Compounds identified in infant formula by LC-MS/MS

Liquid infant formula was extracted with ethanol and analysed by reversed-phase LC-MS/MS in positive ion mode, and compounds were named by library matching of their fragmentation spectra. Infant formula is usually based on cow's milk and fortified with vitamins.

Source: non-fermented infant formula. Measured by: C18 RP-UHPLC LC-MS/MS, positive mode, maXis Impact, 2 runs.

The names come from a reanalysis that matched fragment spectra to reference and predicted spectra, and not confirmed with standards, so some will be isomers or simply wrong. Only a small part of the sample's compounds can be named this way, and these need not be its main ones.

molecule	runs seen in
Glycerophosphocholine	2/2
Lumichrome	2/2
N6-Threonylcarbamoyladenosine	2/2
Pantothenic acid	2/2
Phenylalanine	2/2
Riboflavin	2/2
Tryptophan	2/2
Thiamine	1/2

Several matches are B vitamins: riboflavin, thiamine and pantothenic acid, consistent with a fortified milk-based product. Lumichrome is a light-induced breakdown product of riboflavin. Glycerophosphocholine is a normal component of milk.